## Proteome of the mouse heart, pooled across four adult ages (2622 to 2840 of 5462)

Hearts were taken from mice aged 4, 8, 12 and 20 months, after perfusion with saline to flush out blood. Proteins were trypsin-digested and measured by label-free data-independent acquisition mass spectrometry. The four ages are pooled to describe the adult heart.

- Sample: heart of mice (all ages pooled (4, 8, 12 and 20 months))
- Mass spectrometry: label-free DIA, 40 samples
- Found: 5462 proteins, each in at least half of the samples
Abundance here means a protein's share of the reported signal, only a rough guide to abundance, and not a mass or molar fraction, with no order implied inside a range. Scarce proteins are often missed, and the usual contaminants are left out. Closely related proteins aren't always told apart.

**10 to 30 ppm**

| Symbol | Description |
| --- | --- |
| Acox3 | Peroxisomal acyl-coenzyme A oxidase 3 |
| Acss2 | Acetyl-coenzyme A synthetase, cytoplasmic |
| Adam10 | Disintegrin and metalloproteinase domain-containing protein 10 |
| Afg3l1 | Mitochondrial inner membrane m-AAA protease component AFG3L1 |
| Agfg1 | Arf-GAP domain and FG repeat-containing protein 1 |
| Apbb1 | Amyloid beta precursor protein binding family B member 1 |
| Aqp7 | Aquaporin-7 |
| Art1 | GPI-linked NAD(P)(+)--arginine ADP-ribosyltransferase 1 |
| Ate1 | Arginyl-tRNA--protein transferase 1 |
| Atg3 | Ubiquitin-like-conjugating enzyme ATG3 |
| Bles03 | UPF0696 protein C11orf68 homolog |
| Cacna1c | Voltage-dependent L-type calcium channel subunit alpha-1C |
| Camk2b | Calcium/calmodulin-dependent protein kinase type II subunit beta |
| Carm1 | Histone-arginine methyltransferase CARM1 |
| Cd163 | Scavenger receptor cysteine-rich type 1 protein M130 |
| Celf1 | CUGBP Elav-like family member 1 |
| Chd4 | Chromodomain-helicase-DNA-binding protein 4 |
| Chkb | Choline/ethanolamine kinase |
| Chmp3 | Charged multivesicular body protein 3 |
| Chmp5 | Charged multivesicular body protein 5 |
| Cope | Coatomer subunit epsilon |
| Copz1 | Coatomer subunit zeta-1 |
| Coro7 | Coronin-7 |
| Cul2 | Cullin-2 |
| Cul3 | Cullin-3 |
| Cxadr | Coxsackievirus and adenovirus receptor homolog |
| Cyth1 | Cytohesin-1 |
| Dcakd | Dephospho-CoA kinase domain-containing protein |
| Ddx19a | ATP-dependent RNA helicase DDX19A |
| Ddx6 | Probable ATP-dependent RNA helicase DDX6 |
| Dnajb11 | DnaJ homolog subfamily B member 11 |
| Dnajc4 | DnaJ homolog subfamily C member 4 |
| Dnajc7 | DnaJ homolog subfamily C member 7 |
| Dpp9 | Dipeptidyl peptidase 9 |
| Drap1 | Dr1-associated corepressor |
| Dusp23 | Dual specificity protein phosphatase 23 |
| Dync1li2 | Cytoplasmic dynein 1 light intermediate chain 2 |
| Efhc2 | EF-hand domain-containing family member C2 |
| Egln1 | Egl nine homolog 1 |
| Enpep | Glutamyl aminopeptidase |
| Epb41l2 | Band 4.1-like protein 2 |
| Fam98b | Protein FAM98B |
| Fbxo22 | F-box only protein 22 |
| Fdps | Farnesyl pyrophosphate synthase |
| G6pdx | Glucose-6-phosphate 1-dehydrogenase X |
| Galk2 | N-acetylgalactosamine kinase |
| Gar1 | H/ACA ribonucleoprotein complex subunit 1 |
| Gfus | GDP-L-fucose synthase |
| Gga1 | ADP-ribosylation factor-binding protein GGA1 |
| Gnpat | Dihydroxyacetone phosphate acyltransferase |
| Gnpda2 | Glucosamine-6-phosphate deaminase 2 |
| Gns | N-acetylglucosamine-6-sulfatase |
| Hdhd3 | Haloacid dehalogenase-like hydrolase domain-containing protein 3 |
| Hip1 | Huntingtin-interacting protein 1 |
| Homer1 | Homer protein homolog 1 |
| Icam1 | Intercellular adhesion molecule 1 |
| Idh3b | Isocitrate dehydrogenase |
| Ighv1-75 | Immunoglobulin heavy variable 1-75 |
| Igkv12-46 | Immunoglobulin kappa variable 12-46 |
| Igkv14-111 | Immunoglobulin kappa variable 14-111 |
| Iqgap1 | Ras GTPase-activating-like protein IQGAP1 |
| Irgm1 | Immunity-related GTPase family M protein 1 |
| Itgav | Integrin alpha-V |
| Kcnj11 | ATP-sensitive inward rectifier potassium channel 11 |
| Klc1 | Kinesin light chain 1 |
| Lipt1 | Lipoyl amidotransferase LIPT1, mitochondrial |
| Lrba | Lipopolysaccharide-responsive and beige-like anchor protein |
| Lrrc1 | Leucine-rich repeat-containing protein 1 |
| Map2k1 | Dual specificity mitogen-activated protein kinase kinase 1 |
| Mrpl15 | Large ribosomal subunit protein uL15m |
| Mrps10 | Small ribosomal subunit protein uS10m |
| Nhp2 | H/ACA ribonucleoprotein complex subunit 2 |
| Nrdc | Nardilysin |
| Nudt12 | NAD-capped RNA hydrolase NUDT12 |
| Nup62 | Nuclear pore glycoprotein p62 |
| Oga | Protein O-GlcNAcase |
| Ogt | UDP-N-acetylglucosamine--peptide N-acetylglucosaminyltransferase 110 kDa subunit |
| Parl | Presenilin-associated rhomboid-like protein, mitochondrial |
| Parp1 | Poly [ADP-ribose] polymerase 1 |
| Pdcl3 | Phosducin-like protein 3 |
| Pde12 | 2',5'-phosphodiesterase 12 |
| Pdp2 | [Pyruvate dehydrogenase [acetyl-transferring]]-phosphatase 2, mitochondrial |
| Plcb4 | 1-phosphatidylinositol 4,5-bisphosphate phosphodiesterase |
| Pm20d1 | N-fatty-acyl-amino acid synthase/hydrolase PM20D1 |
| Ppp1r13l | RelA-associated inhibitor |
| Ppp2r2d | Serine/threonine-protein phosphatase 2A 55 kDa regulatory subunit B delta isoform |
| Ppp2r5c | Serine/threonine-protein phosphatase 2A 56 kDa regulatory subunit gamma isoform |
| Ppp2r5e | Serine/threonine-protein phosphatase 2A 56 kDa regulatory subunit epsilon isoform |
| Prpf8 | Pre-mRNA-processing-splicing factor 8 |
| Psmg1 | Proteasome assembly chaperone 1 |
| Ptbp1 | Polypyrimidine tract-binding protein 1 |
| Ptpra | Receptor-type tyrosine-protein phosphatase alpha |
| Ptrhd1 | Putative peptidyl-tRNA hydrolase PTRHD1 |
| Pxdn | Peroxidasin homolog |
| Pygl | Glycogen phosphorylase, liver form |
| Raph1 | Ras association (RalGDS/AF-6) and pleckstrin homology domains 1 |
| Rragc | Ras-related GTP-binding protein C |
| Rufy1 | RUN and FYVE domain-containing protein 1 |
| Scly | Selenocysteine lyase |
| Sec23ip | SEC23-interacting protein |
| Sephs2 | Selenide, water dikinase 2 |
| Serinc3 | Serine incorporator 3 |
| Serpind1 | Heparin cofactor 2 |
| Serping1 | Plasma protease C1 inhibitor |
| Slk | STE20-like serine/threonine-protein kinase |
| Snrpa1 | U2 small nuclear ribonucleoprotein A' |
| Spag7 | Sperm-associated antigen 7 |
| Stat1 | Signal transducer and activator of transcription 1 |
| Syap1 | Synapse-associated protein 1 |
| Sync | Syncoilin |
| Tars3 | Threonine--tRNA ligase 2, cytoplasmic |
| Tatdn1 | Deoxyribonuclease TATDN1 |
| Tcea1 | Transcription elongation factor A protein 1 |
| Tgfb1i1 | Transforming growth factor beta-1-induced transcript 1 protein |
| Thrap3 | Thyroid hormone receptor-associated protein 3 |
| Thyn1 | Thymocyte nuclear protein 1 |
| Tjp1 | Tight junction protein 1 |
| Tjp2 | Tight junction protein 2 |
| Tmem201 | Transmembrane protein 201 |
| Tmem223 | Transmembrane protein 223 |
| Tmem30a | Cell cycle control protein 50A |
| Tmod4 | Tropomodulin-4 |
| Tomm7 | Mitochondrial import receptor subunit TOM7 homolog |
| Trak1 | Trafficking kinesin-binding protein 1 |
| Ubr4 | E3 ubiquitin-protein ligase UBR4 |
| Ubxn6 | UBX domain-containing protein 6 |
| Uqcc4 | Ubiquinol-cytochrome c reductase complex assembly factor 4 |
| Vamp8 | Vesicle-associated membrane protein 8 |
| Vars2 | Valine--tRNA ligase, mitochondrial |
| Vps37c | Vacuolar protein sorting-associated protein 37C |
| Vta1 | Vacuolar protein sorting-associated protein VTA1 homolog |
| Yars2 | Tyrosine--tRNA ligase, mitochondrial |

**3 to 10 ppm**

| Gene | Name |
| --- | --- |
| Aarsd1 | Alanyl-tRNA editing protein Aarsd1 |
| Abcf1 | ATP-binding cassette sub-family F member 1 |
| Abhd12 | Lysophosphatidylserine lipase ABHD12 |
| Acin1 | Apoptotic chromatin condensation inducer in the nucleus |
| Ankfy1 | Rabankyrin-5 |
| Apob | Apolipoprotein B-100 |
| Atp6v1h | V-type proton ATPase subunit H |
| Atxn2l | Ataxin-2-like protein |
| Bclaf1 | Bcl-2-associated transcription factor 1 |
| Bicd2 | Protein bicaudal D homolog 2 |
| Ccdc22 | Coiled-coil domain-containing protein 22 |
| Ccs | Copper chaperone for superoxide dismutase |
| Chmp1a | Charged multivesicular body protein 1a |
| Clcc1 | Chloride channel CLIC-like protein 1 |
| Cox16 | Cytochrome c oxidase assembly protein COX16 homolog, mitochondrial |
| Cpsf1 | Cleavage and polyadenylation specificity factor subunit 1 |
| Csdc2 | Cold shock domain-containing protein C2 |
| Ctsh | Pro-cathepsin H |
| Derl1 | Derlin-1 |
| Dnajc30 | DnaJ homolog subfamily C member 30, mitochondrial |
| Dpp4 | Dipeptidyl peptidase 4 |
| Emc3 | ER membrane protein complex subunit 3 |
| Eppk1 | Epiplakin |
| Fbln2 | Fibulin-2 |
| Fhod3 | FH1/FH2 domain-containing protein 3 |
| Fv1 | Friend virus susceptibility protein 1 |
| Fxr2 | RNA-binding protein FXR2 |
| Get4 | Golgi to ER traffic protein 4 homolog |
| Glb1 | Beta-galactosidase |
| Hexa | Beta-hexosaminidase subunit alpha |
| Hmgn5 | High mobility group nucleosome-binding domain-containing protein 5 |
| Igkv5-48 | Immunoglobulin kappa variable 5-48 |
| Igkv6-13 | Immunoglobulin kappa variable 6-13 |
| Igkv9-124 | Immunoglobulin kappa chain variable 9-124 |
| Impdh2 | Inosine-5'-monophosphate dehydrogenase 2 |
| Itga2b | Integrin alpha-IIb |
| Itga5 | Integrin alpha-5 |
| Lsm12 | Protein LSM12 |
| Ltbp4 | Latent-transforming growth factor beta-binding protein 4 |
| Metap1d | Methionine aminopeptidase 1D, mitochondrial |
| Mrpl48 | Large ribosomal subunit protein mL48 |
| Mrpl51 | Large ribosomal subunit protein mL51 |
| Myo1d | Unconventional myosin-Id |
| Myo9b | Unconventional myosin-IXb |
| Oxr1 | Oxidation resistance protein 1 |
| Pcdh1 | Protocadherin 1 |
| Pde8a | High affinity cAMP-specific and IBMX-insensitive 3',5'-cyclic phosphodiesterase 8A |
| Phospho1 | Phosphoethanolamine/phosphocholine phosphatase |
| Pip4p2 | Type 2 phosphatidylinositol 4,5-bisphosphate 4-phosphatase |
| Pkia | cAMP-dependent protein kinase inhibitor alpha |
| Pklr | Pyruvate kinase PKLR |
| Ppm1k | Protein phosphatase Mn(2+)-dependent 1K |
| Ppp2cb | Serine/threonine-protein phosphatase 2A catalytic subunit beta isoform |
| Prkab1 | 5'-AMP-activated protein kinase subunit beta-1 |
| Ptgfrn | Prostaglandin F2 receptor negative regulator |
| Pttg1ip | Pituitary tumor-transforming gene 1 protein-interacting protein |
| Pycr3 | Pyrroline-5-carboxylate reductase 3 |
| Qsox1 | Sulfhydryl oxidase 1 |
| Rasip1 | Ras-interacting protein 1 |
| Rcc2 | Protein RCC2 |
| Rcn2 | Reticulocalbin-2 |
| Rcor1 | REST corepressor 1 |
| Rheb | GTP-binding protein Rheb |
| Rhog | Rho-related GTP-binding protein RhoG |
| Rnf14 | E3 ubiquitin-protein ligase RNF14 |
| Rrm1 | Ribonucleoside-diphosphate reductase large subunit |
| Scamp1 | Secretory carrier-associated membrane protein 1 |
| Sdsl | Serine dehydratase-like |
| Seh1l | Nucleoporin SEH1 |
| Serpinb1a | Leukocyte elastase inhibitor A |
| Slc12a4 | Solute carrier family 12 member 4 |
| Sod3 | Extracellular superoxide dismutase [Cu-Zn] |
| Srrm1 | Serine/arginine repetitive matrix protein 1 |
| Stau2 | Double-stranded RNA-binding protein Staufen homolog 2 |
| Tapbp | Tapasin |
| Tcp11l2 | T-complex protein 11-like protein 2 |
| Tesc | Calcineurin B homologous protein 3 |
| Tmem63b | Mechanosensitive cation channel TMEM63B |
| Trappc2 | Trafficking protein particle complex subunit 2 |
| Trim63 | E3 ubiquitin-protein ligase TRIM63 |
| Txndc5 | Thioredoxin domain-containing protein 5 |
| Uba6 | Ubiquitin-like modifier-activating enzyme 6 |
| Vps26b | Vacuolar protein sorting-associated protein 26B |
| Wasf2 | Actin-binding protein WASF2 |
| Yes1 | Tyrosine-protein kinase Yes |
| Yme1l1 | ATP-dependent zinc metalloprotease YME1L1 |
| Zbtb8os | Protein archease |